**Liver lipids in Thrb knockout versus heterozygous male mice, all times of day combined**

Young adult male mice lacking both copies of the thyroid hormone receptor beta gene (Thrb) were compared with heterozygous controls on normal chow. THRB mediates thyroid hormone action in liver, including stimulation of cholesterol and triglyceride turnover, and its loss is expected to favour fat accumulation. Livers were collected every four hours across the light/dark cycle, and lipids were profiled by reversed-phase LC-MS/MS. Samples from all collection times are combined in this comparison.

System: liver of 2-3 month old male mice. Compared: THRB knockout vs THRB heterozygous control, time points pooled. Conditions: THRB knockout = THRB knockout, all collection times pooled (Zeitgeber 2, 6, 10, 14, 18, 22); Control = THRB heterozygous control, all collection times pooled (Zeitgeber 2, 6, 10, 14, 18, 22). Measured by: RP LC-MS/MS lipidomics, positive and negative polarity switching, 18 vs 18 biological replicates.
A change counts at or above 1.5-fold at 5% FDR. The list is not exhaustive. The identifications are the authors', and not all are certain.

Of 280 compounds compared, none was higher and 1 lower in “THRB knockout” than in “Control”.

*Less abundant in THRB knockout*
PE 20:0_20:4: 1.6-fold, 17/18 agree.

One phosphatidylethanolamine species, carrying arachidonic acid, passed the test for a difference between genotypes, and it was lower in knockouts. Because samples from all times of day are combined, differences that depend on time of day, or that change the daily rhythm of a lipid, can cancel out and may not appear here. The controls are heterozygous and still carry one working copy of Thrb.